**SCPL34 Serine carboxypeptidase-like 34 in Arabidopsis thaliana [Q0WPR4]**

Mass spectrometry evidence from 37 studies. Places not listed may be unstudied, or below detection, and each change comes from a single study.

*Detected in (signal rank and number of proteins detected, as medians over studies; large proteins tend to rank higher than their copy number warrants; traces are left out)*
leaf	#1200 of 2800 (6 studies, 440 to 1900)
seedling	#1800 of 4500 (14 studies, middle half 1400 to 2500)
mature pollen	#1600 of 3700 (1 study)
root	#2400 of 6600 (5 studies, 1400 to 3600)
shoot	#2500 of 5200 (4 studies, 2100 to 2800)
whole plant	#2400 of 4600 (5 studies, 1000 to 2900)
seed	#3500 of 7800 (1 study)

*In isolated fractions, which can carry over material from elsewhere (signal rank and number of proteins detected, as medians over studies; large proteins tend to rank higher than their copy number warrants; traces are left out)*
leaf, cell wall	#130 of 2300 (1 study)
leaf nuclei, nuclear extract	#300 of 1600 (1 study)
leaf apoplast, apoplastic fluid	#290 of 1400 (2 studies, 73 to 500)
leaf apoplast, apoplastic fluid (Arabidopsis thaliana with Albugo laibachii)	#550 of 2000 (1 study)

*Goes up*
Arabidopsis thaliana Col-0 plants | carbon starvation vs control with carbon | 1.9× (n=4)

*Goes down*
leaves of 28-day-old Arabidopsis thaliana plants | pNHP1 line vs wild type | 2.4× (n=3)
leaves of 5-week-old Arabidopsis thaliana Col-0 plants | 8 h high light vs normal light, in deg1 mutant | 1.7× (n=4)
rof1 rof2 double mutant Arabidopsis thaliana seedlings vs wild-type Arabidopsis thaliana seedlings | rof1 rof2 double mutant vs wild type, both after heat acclimation at 37 °C | 2× (n=3)
Arabidopsis thaliana Col-0 plants | nitrogen starvation vs control with nitrogen | 24× (n=4)
Arabidopsis thaliana plants | nitrogen starvation vs control with nitrogen, in atg5 knockout | 19× (n=4)
Arabidopsis thaliana plants | nitrogen starvation vs control with nitrogen, in atg7 knockout | 1.7× (n=4)
Arabidopsis thaliana plants | nitrogen starvation vs control with nitrogen, in atg8 nine-gene mutant | 33× (n=4)

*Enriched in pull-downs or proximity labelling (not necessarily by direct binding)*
anti-GFP pull-downs from nucleus-enriched extracts of 10-day-old Arabidopsis thaliana seedlings | ACINUS-VENUS-TurboID pull-down vs YFP-TurboID control pull-down | 3.1× (n=3)